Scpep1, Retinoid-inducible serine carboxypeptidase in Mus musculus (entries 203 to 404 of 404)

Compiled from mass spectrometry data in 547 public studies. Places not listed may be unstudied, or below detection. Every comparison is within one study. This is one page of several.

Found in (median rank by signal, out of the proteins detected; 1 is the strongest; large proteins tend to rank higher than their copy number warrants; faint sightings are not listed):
thalamus; rank 3900 of 8800 (1 study)
thymus; rank 3700 of 7900 (2 studies, 3400 to 4000)
left atrium; rank 3100 of 5500 (1 study)
T-cell blasts; rank 2700 of 4100 (1 study)
calvaria; rank 2900 of 4600 (1 study)
cerebral cortex; rank 3500 of 6700 (4 studies, 2100 to 4400)
cortico-hippocampal neurons; rank 2700 of 3800 (1 study)
neocortex; rank 3100 of 5100 (1 study)
brain; rank 3600 of 6900 (15 studies, middle half 2700 to 4400)
activated B cells; rank 3900 of 7800 (2 studies, 3600 to 4200)
neural retina; rank 3600 of 6200 (2 studies)
AML cells; rank 3400 of 5600 (1 study)
Ba/F3 cells; rank 3300 of 4900 (1 study)
hippocampus; rank 4000 of 7200 (4 studies, 3200 to 4800)
hypothalamus; rank 3700 of 6200 (2 studies, 3400 to 4100)
retina; rank 4200 of 7700 (1 study)
heart; rank 3500 of 5300 (6 studies, 1300 to 4100)
marginal zone B cells; rank 3400 of 4900 (1 study)
splenic marginal zone B cells; rank 3400 of 4900 (1 study)
nucleus accumbens; rank 3600 of 5400 (1 study)
cardiomyocytes; rank 3800 of 5500 (1 study)
brain endothelial cells; rank 4500 of 7200 (1 study)
striatum; rank 4800 of 7700 (2 studies, 4300 to 5300)
blood progenitor cells; rank 5500 of 8300 (1 study)
mammary xenograft tumor (Homo sapiens with Mus musculus); rank 5500 of 8100 (1 study)

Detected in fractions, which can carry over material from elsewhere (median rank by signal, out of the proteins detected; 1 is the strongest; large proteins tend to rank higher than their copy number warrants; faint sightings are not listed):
9091 pancreatic cancer cells, culture medium; rank 44 of 2700 (1 study)
Renca cells, extracellular vesicles; rank 57 of 840 (1 study)
cancer-associated fibroblasts, culture medium; rank 150 of 3400 (1 study)
8661 pancreatic cancer cells, culture medium; rank 150 of 2600 (1 study)
MC38 cells, culture medium; rank 150 of 1800 (1 study)
dermal fibroblasts, culture medium; rank 77 of 440 (1 study)
brain endothelial cells, culture medium; rank 180 of 2000 (1 study)
MC3T3-E1 osteoblasts, extracellular vesicles; rank 130 of 650 (1 study)
C2C12 cells, cytoplasm; rank 580 of 6900 (1 study)
kidney tubular epithelial cells, mitochondria; rank 260 of 1400 (1 study)
Tm1 cells, culture medium; rank 220 of 940 (1 study)
mesothelial cells, membranes; rank 650 of 6000 (1 study)
hepatic stellate cells, cytosol; rank 500 of 3100 (1 study)
liver, mitochondria; rank 420 of 2200 (2 studies, 370 to 480)
embryonic fibroblasts, culture medium; rank 440 of 2200 (2 studies, 200 to 680)
brown adipose tissue, mitochondria; rank 630 of 4300 (1 study)
kidney, mitochondria; rank 420 of 1600 (1 study)
small intestinal epithelial cells, cytosol; rank 750 of 4900 (1 study)
splenic dendritic cells, intracellular compartment; rank 420 of 1500 (1 study)
B16-F1 cells, extracellular vesicles; rank 420 of 1500 (1 study)
brain endothelial cells, extracellular vesicles; rank 900 of 4900 (1 study)
liver, cytoplasm; rank 1000 of 6600 (1 study)
embryonic fibroblasts, membranes; rank 810 of 3700 (1 study)
pancreatic cancer cells, culture medium; rank 710 of 2800 (1 study)
primary myoblasts, cytoplasm; rank 850 of 3800 (1 study)
embryonic stem cells, cytosol; rank 790 of 3300 (1 study)
MH-S cells, extracellular vesicles; rank 920 of 4300 (1 study)
small intestinal epithelial cells, membranes; rank 1100 of 6400 (1 study)
hepatic stellate cells, membranes; rank 930 of 3900 (1 study)
brown adipocytes, mitochondria; rank 850 of 3200 (1 study)
embryonic stem cells, nucleus; rank 980 of 4200 (1 study)
astrocytes, culture medium; rank 900 of 3400 (1 study)
gonadal white adipocytes, culture medium; rank 1300 of 6900 (1 study)
C2C12 cells, nucleus; rank 1500 of 5800 (1 study)
bone marrow, membranes; rank 2000 of 8500 (1 study)
bone marrow, cytoplasm; rank 2100 of 8000 (1 study)

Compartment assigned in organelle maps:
lysosome (UniProt gives secreted); E14TG2a cells

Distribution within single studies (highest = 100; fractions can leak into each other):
liver 100, kidney 60, brain 24
blastocyst 100, morula 44, 8-cell embryo 28, 4-cell embryo 10
BV-2 cells 100, cultured microglia 93, microglia 5
liver 100, kidney 93, brain 23
kidney 100, small intestine 98, large intestine 96, spleen 93, down to heart 15
paw skin 100, sciatic nerve 32, dorsal root ganglion 23, dorsal spinal cord 12
fractions of 4T1 cells: blebbisomes 100, motile vesicles 42, 2800 g pellet 38, small extracellular vesicles 29, down to large extracellular vesicles 18

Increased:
Lactobacillus reuteri lysate vs untreated, day 8 of differentiation [3T3-L1 adipocytes differentiated in culture]: 1.6× (n=4)
high-fat diet vs normal chow diet [aorta arch of adult male Ldlr-/- mice]: 2.5× (n=5)
MYCi361 vs untreated, both activated [primary B cells from mouse lymph nodes]: 1.9× (n=3)
TLR9 ligand added vs none, in wild-type B cells stimulated with anti-IgM and anti-CD40 [splenic CD23+ B cells from mice, purified and stimulated in vitro]: 1.5× (n=4)
TLR9 ligand added vs none, in Rock1 knockout B cells stimulated with anti-IgM and anti-CD40 [splenic CD23+ B cells from mice, purified and stimulated in vitro]: 1.5× (n=4)
blastocyst vs full-grown oocyte [blastocysts from C57BL/6J female x PWK/PhJ male mice, cultured in vitro from 8-cell embryos vs full-grown oocytes of C57BL/6J female mice]: quantified only in Blastocyst (n=2)
GATA-2 -77 enhancer mutant vs wild type [FACS-sorted blood progenitor cells from mice]: 1.5× (n=3)
Compound 27 Elovl1 inhibitor (5 days) vs vehicle [cytoplasmic fraction of bone marrow cells from INR leukemic mice co-cultured with bone marrow endothelial cells]: 1.7× (n=3)
cold (6 °C) for 7 days vs thermoneutrality (30 °C) [crude mitochondrial fraction from brown adipose tissue of adult mice]: 1.6× (n=3)
insulin (10 nM, 6 h) vs untreated [conditioned serum-free medium of differentiated C2C12 myotubes]: 1.8× (n=5)
24 h starvation vs untreated [cultured Kras-driven mouse cancer cells (PMXS vector control line)]: 1.3× (n=3)
CD3/CD28 stimulation for 48 h vs not stimulated, Foxk1 knockout [CD8+ T cells from wild-type mice]: 1.7× (n=4)
pexidartinib (PLX3397) microglia depletion vs untreated control [cerebrospinal fluid of 3-month-old C57BL/6J mice]: 2× (n=9)
lysolecithin lesion at 7 dpi vs no injection [corpus callosum of mice]: 1.9× (n=4)
lysolecithin lesion at 14 dpi vs no injection [corpus callosum of mice]: 1.7× (n=5)
CYLD-deficient vs wild-type, day 3 of reprogramming [mouse embryonic fibroblasts and early iPSC colonies during reprogramming with Yamanaka factors]: 1.8× (n=3)
LB100 vs control shRNA without drug, both after 3 h telomere uncapping at 37 °C [TRF2ts Trf2-/-;p53-/- mouse embryonic fibroblasts]: 1.7× (n=3)
Dmxl1 and Dmxl2 double knockout vs control sgRNA [conditioned Opti-MEM medium (secretome) of doxycycline-induced Cas9 mouse embryonic fibroblasts]: 13× (n=5)
hypoxia (2% O2, 7 days) vs normoxia (20% O2) [mouse E14 embryonic stem cells cultured without feeders]: 1.7× (n=2)
8 weeks high-fat diet vs 8 weeks regular chow [epididymal visceral white adipose tissue of mice]: 5.7× (n=5)
4 weeks high-fat diet then 4 weeks chow vs 8 weeks regular chow [epididymal visceral white adipose tissue of mice]: 7.8× (n=5)
Elp3 knockout vs control, both DMSO [mouse EPP2 pancreatic cancer cells with doxycycline-induced Cas9]: 1.5× (n=5)
heterozygous Chchd10 mutant knock-in vs wild type [heart tissue of mice]: 1.5× (n=4)
Barth syndrome model vs wild type, both given solvent [heart tissue of mice]: 4.1× (n=3)
AEP knockout vs wild type [kidney lysosomal fractions of mice]: 1.5× (n=3)
unilateral ureteral obstruction vs sham operation [kidney of adult mice]: 2.3× (n=5)
K6W-Ub transgenic vs wild type, at postnatal day 1 [whole lenses of postnatal day 1 C57BL/6J mice]: 1.5× (n=3)
high-fat diet alternating with ketogenic diet vs high-fat diet alone [liver of adult male C57BL/6J mice]: 2.1× (n=2)
bleomycin-induced fibrosis at day 28 vs healthy day 0 [lung tissue of mice]: 1.9× (n=4)
bleomycin vs saline, in Vcan heterozygous mice [lung tissue of mice]: 2.3× (n=3)
bleomycin (21 days) vs PBS, in wild type [lung of adult C57BL/6J mice]: 1.6× (n=3)
osmotic stress (sucrose 450 mosm/L, 24 h) vs control medium, both Bpgm knockdown [mouse embryonic fibroblast (MEF) cells]: 1.7× (n=5)
Ndufs4 knockout vs non-targeting control [allograft tumors of mouse melanoma cells grown in C57BL/6 mice]: 1.3× (n=4)
APP NL-G-F knock-in vs wild type, 12 months old [CD11b-positive microglia isolated from cerebrum of mice]: 1.8× (n=3)
beta-cell Vps41 knockout vs floxed control [pancreatic islets of female mice]: 2.6× (n=3)
IFN-γ activation vs resting [phagosomes isolated from RAW264.7 mouse macrophages]: 4.4× (n=3)
Pkp2 conditional knockout vs control [right ventricle of mice]: 1.9× (n=5)
old (20 months) vs young (3 months) [right ventricle of male C57BL/6J mice]: 2.1× (n=5)
chronic hypoxia vs standard chow diet (normoxia) [right ventricle of adult mice]: 1.7× (n=4)
4 weeks vs 1 week of age [spleen of C57BL/6J mice]: 1.7× (n=10)
fluvastatin pre-treatment vs none, both LPS + IL-4 in normal medium [splenic B cells from adult C57BL/6J mice]: 2.1× (n=4)
fluvastatin pre-treatment vs none, both LPS + IL-4 in cholesterol-free medium [splenic B cells from adult C57BL/6J mice]: 2× (n=4)
smooth muscle-specific LRP1 knockout vs wild type [superior mesenteric artery of 14-week-old mice]: 3.5× (n=4)
human aromatase overexpression (AROM+) vs wild type [testis of 11-month-old male mice]: 2.2× (n=3)
Mov10l1 conditional knockout vs littermate control [testes of adult mice]: 2.2× (n=5)
NHWD870 (4 mg/kg, 3 weeks) vs untreated [testis of six-week-old male C57 mice]: 1.4× (n=3)

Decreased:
low-quality vs standard-quality feeder layer, medium at 6 h [conditioned medium of lethally irradiated mouse 3T3-J2 fibroblast feeder cells]: quantified only in SQ 6 h (n=3)
low-quality vs standard-quality feeder layer, medium at 16 h [conditioned medium of lethally irradiated mouse 3T3-J2 fibroblast feeder cells]: 2.9× (n=3)
50 uM H2O2 for 12 h vs untreated [mouse 661W photoreceptor-derived cells]: 1.4× (n=3)
trametinib plus nintedanib (3 days) vs untreated [secreted proteins in concentrated culture supernatant of mouse 9091 pancreatic cancer cells]: 7.5× (n=3)
trametinib plus nintedanib (7 days) vs untreated [secreted proteins in concentrated culture supernatant of mouse 9091 pancreatic cancer cells]: 10× (n=3)
Eif4a1 knockout vs wild type [splenic B cells from Cd23-cre mice activated for 24 h on CD40L-expressing feeder cells with IL-4]: 2× (n=3)
LPS + IL-4 stimulation vs naive [primary B cells from mouse lymph nodes, activated in culture]: 2.7× (n=3)
activated vs naive [primary B cells from mouse lymph nodes]: 2× (n=3)
Emc3 knockout vs floxed control [brown adipose tissue of mice]: 1.8× (n=3)
CD3/CD28 activation for 24 h vs non-stimulated, empty vector [primary CD4+ T cells from mice transduced with an empty vector]: 3× (n=4)
CD3/CD28 activation for 48 h vs non-stimulated, empty vector [primary CD4+ T cells from mice transduced with an empty vector]: 4.1× (n=4)
wild-type C. rodentium-attached cells (6 dpi) vs uninfected [EpCAM+ colonic epithelial cells sorted from distal colon of C57BL/6 mice]: 1.8× (n=3)
CRM12 C. rodentium-attached cells (6 dpi) vs uninfected [EpCAM+ colonic epithelial cells sorted from distal colon of C57BL/6 mice]: 1.8× (n=3)
Adam15 knockout vs wild type [serum-free conditioned medium of mouse CT26 colon carcinoma cells]: 1.4× (n=3)
day 3 vs day 0 of reprogramming, wild-type [mouse embryonic fibroblasts and early iPSC colonies during reprogramming with Yamanaka factors]: 1.8× (n=3)
Lonp1 siRNA knockdown (48 h) vs non-targeting siRNA [immortalized mouse embryonic fibroblasts]: 1.9× (n=3)
Clpp knockout plus Lonp1 knockdown vs control [immortalized mouse embryonic fibroblasts]: 1.8× (n=3)
Lonp1 siRNA knockdown vs non-targeting siRNA, both in Clpp knockout cells [immortalized mouse embryonic fibroblasts]: 1.6× (n=3)
72 h of epiblast-like cell induction vs untreated [mouse embryonic stem cells (E14TG2a) differentiated towards epiblast-like cells]: 1.7× (n=4)
epiblast-like cells (48 h differentiation) vs naive embryonic stem cells, both wild type [epiblast-like cells differentiated for 48 h from mouse J1 embryonic stem cells vs naive mouse J1 embryonic stem cells cultured in 2i/LIF]: 2.2× (n=3)
48 h vs 0 h [mouse embryonic stem cell-derived gastruloids]: 1.9× (n=3)
72 h vs 0 h [mouse embryonic stem cell-derived gastruloids]: 2.1× (n=3)
96 h vs 0 h [mouse embryonic stem cell-derived gastruloids]: 2.5× (n=3)
120 h vs 0 h [mouse embryonic stem cell-derived gastruloids]: 2.3× (n=3)
CCDC134 knockout vs control sgRen [Hoxb8-immortalized myeloid progenitors from C57BL/6 mice differentiated into macrophages in culture]: 1.6× (n=4)
LPS (6 h) vs untreated [immortalized mouse macrophages (wild type)]: 1.5× (n=3)
LPS (6 h) vs untreated, in MARCKS knockout cells [immortalized mouse macrophages with CRISPR MARCKS knockout]: 1.9× (n=3)
LPS (24 h) vs untreated, in MARCKS knockout cells [immortalized mouse macrophages with CRISPR MARCKS knockout]: 2× (n=3)
Mycobacterium tuberculosis infection (MOI 5, 24 h) vs uninfected [J774.2 mouse macrophage cells]: 1.5× (n=3)
postnatal day 1 vs embryonic day 15.5, wild type [whole lenses of postnatal day 1 C57BL/6J mice vs whole lenses of embryonic day 15.5 C57BL/6J mice]: 1.5× (n=3)
postnatal day 30 vs postnatal day 1, wild type [whole lenses of postnatal day 30 C57BL/6J mice vs whole lenses of postnatal day 1 C57BL/6J mice]: 1.6× (n=3)
DEN-induced tumor vs saline-treated liver [mitochondria isolated from liver of adult C3H/HeJ mice]: 2× (n=8)
hepatocyte-specific HyD-LIR-Venus expression (Alb-Cre) vs HyD-LIR flox/flox control without Cre [livers of 5-week-old HyD-LIR flox/flox mice]: 1.8×
HPRT1 DsiRNA lipid nanoparticles vs no lipid nanoparticles, wild type [liver of mice]: 1.6× (n=3)
high-fat diet vs chow diet, both vehicle-treated [liver tissue of adult male C57BL/6N mice on a high-fat diet vs liver tissue of adult male C57BL/6N mice on a chow diet]: 2.3× (n=3)
high-fat diet vs normal chow diet [liver of adult male C57BL/6J mice]: 2.9× (n=2)
hepatocyte Tsc1 knockout vs wild type [livers of adult female mice after 24 h fasting]: 1.8× (n=4)
hepatocyte Tsc1 knockout with RagA GTP vs wild type [livers of adult female mice after 24 h fasting]: 1.5× (n=4)
advanced NASH (fibrotic) vs normal [liver of mice]: 4× (n=8)
high-fat diet vs regular chow diet, 3 months [liver of Ldlr-deficient mice]: 5.2× (n=6)
high-fat diet vs regular chow diet, 6 months [liver of Ldlr-deficient mice]: 2.8× (n=6)
old (19-21 months) vs young adult (3-4 months) [liver of mice]: 1.9× (n=5)
hepatocyte-specific Atg7 knockout vs control [cytoplasmic fraction of livers from 3-month-old C57BL/6 mice]: 1.8×
hepatocyte Atg7 knockout with p62 T352A vs control [cytoplasmic fraction of livers from 3-month-old C57BL/6 mice]: 1.9×
high-fat diet vs chow diet, vehicle-treated [liver of mice]: 2.6× (n=4)
high-fat diet vs normal chow diet [liver of mice]: 2.5× (n=8)
32 °C vs 37 °C, both in 350 mOsm/l medium [quiescent primary lung fibroblasts from mice, grown to confluence in culture]: 1.8× (n=2)
Ba-EVs (periodontitis model) vs control EVs [extracellular vesicles from mouse macrophage cultures]: 1.8× (n=3)
low arginine vs normal arginine medium, both with DMSO [mouse MBEC4 brain microvascular endothelial cells]: 1.6× (n=3)
GCN2iB vs DMSO, in normal arginine medium [mouse MBEC4 brain microvascular endothelial cells]: 1.8× (n=3)
GCN2iB vs DMSO, in low arginine medium [mouse MBEC4 brain microvascular endothelial cells]: 1.6× (n=3)
EVs from cytokine-treated cells vs EVs from untreated cells [small extracellular vesicles secreted by mouse MIN6 beta cells]: quantified only in control EVs (n=3)
monocytic MDSC vs TAM [purified monocytic myeloid-derived suppressor cells differentiated ex vivo from bone marrow of C57BL/6 mice vs ex vivo differentiated bone marrow-derived myeloid cells of C57BL/6 mice cultured in B16F0-MCSF conditioned medium]: 4.7× (n=3)
bafilomycin A1 vs mock [MutuDC dendritic cell line from mouse]: 3.6× (n=3)
valinomycin vs vehicle [mouse NIH-3T3 fibroblasts]: 1.7× (n=3)
valinomycin with oleic acid vs valinomycin alone [mouse NIH-3T3 fibroblasts]: 3.4× (n=3)
cycloheximide vs control [mouse NIH/3T3 fibroblasts]: 1.8× (n=4)
Erk1 R84H vs wild-type Erk1, day 1 [NIH3T3 mouse fibroblast stable clones expressing human Erk1]: 1.5× (n=3)
BB94 vs DMSO [conditioned medium of cultured pancreatic cancer cells derived from KPCP mouse tumors]: 1.7× (n=3)
24 h 2D culture of primary hepatocytes vs whole liver [primary hepatocytes isolated from liver of adult male C57BL/6NTac mice and 2D-cultured vs liver of adult male C57BL/6NTac mice]: 2.8× (n=8)
Ube2h conditional knockout (Vav1-Cre) vs wild type [sorted blood reticulocytes of mice]: 1.3× (n=3)
zygotene vs leptotene spermatocytes [sorted male germ cells from mouse testis]: 1.6× (n=3)
HDAC1 knockout vs wild type, under classical Th2 polarisation [in vitro polarised CD4+ T cells from spleen and lymph nodes of mice]: 2× (n=4)

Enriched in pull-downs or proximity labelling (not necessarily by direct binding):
Twinkle-K320E-APEX2 vs empty vector [APEX2 proximity-labelling streptavidin pull-downs from mouse C2C12 myoblasts]: quantified only in K320E-APEX2 (n=3)
ATG7(2) pull-down vs empty vector pull-down [anti-FLAG pull-downs from Atg7 knockout mouse embryonic fibroblasts]: 2.4× (n=3)
LysoTag lysosome IP vs mock IP, wild-type VPS35 [anti-HA pull-downs from immortalized mouse embryonic fibroblasts]: 43× (n=6)
LysoTag lysosome IP vs mock IP, VPS35 D620N [anti-HA pull-downs from immortalized mouse embryonic fibroblasts]: 53× (n=6)
LysoTag lysosome IP vs mock IP [anti-HA pull-downs from homozygous VPS35 D620N knock-in mouse embryonic fibroblasts]: 20× (n=6)
TMEM192-3xHA Lyso-IP vs TMEM192-2xFlag control IP [lysosomal immunoprecipitates from doxycycline-inducible Cas9 mouse embryonic fibroblasts expressing TMEM192 tags]: 3.9× (n=4)
EU-labelled vs no-EU control, 6 h of NANOG degradation [EU-RNA click-chemistry pull-downs from mouse embryonic stem cells]: quantified only in EU 6 h (n=3)
LysoTag (L+) lysosome IP vs control (L-) IP [lysosome immunoprecipitates from liver of adult mice]: 390× (n=3)
TMEM192-3xHA anti-HA LysoIP vs untagged background, cells without human APOE [anti-HA lysosome immunoprecipitates from mouse Neuro-2a neuroblastoma cells]: 33× (n=3)
TMEM192-3xHA anti-HA LysoIP vs untagged background, cells expressing human APOE3 [anti-HA lysosome immunoprecipitates from mouse Neuro-2a neuroblastoma cells]: 44× (n=3)
TMEM192-3xHA anti-HA LysoIP vs untagged background, cells expressing human APOE4 [anti-HA lysosome immunoprecipitates from mouse Neuro-2a neuroblastoma cells]: 57× (n=3)

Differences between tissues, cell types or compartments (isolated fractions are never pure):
MoVes vs small EVs [extracellular vesicles from mouse 4T1 breast cancer cells]: 1.6× higher (n=3)
MoVes vs large EVs [extracellular vesicles from mouse 4T1 breast cancer cells]: 2.1× higher (n=3)
dorsal spinal cord vs dorsal root ganglia [Mus musculus]: 1.8× lower (n=6)
RFP-positive vs reporter-negative cells [FACS-sorted cells from mouse embryonic stem cell-derived gastruloids]: 1.6× higher (n=3)
kidney vs brain [Mus musculus]: 2.4× higher (n=2)
kidney vs brain [Mus musculus]: 4× higher (n=2)
liver vs brain [Mus musculus]: 4.1× higher (n=2)
liver vs brain [Mus musculus]: 4.3× higher (n=2)
sorted mast cells vs total peritoneal exudate cells [Mus musculus]: 2.2× lower (n=6)
pDC vs cDC2 [Mus musculus]: 1.5× higher (n=4)
epithelial cell-enriched fraction vs whole jejunum tissue [Mus musculus]: 1.7× higher (n=9)
tendon vs central muscle [soleus muscle of mice, dissected into parts]: 6.2× higher (n=4)
tendon vs muscle-tendon junction [soleus muscle of mice, dissected into parts]: 3× higher (n=4)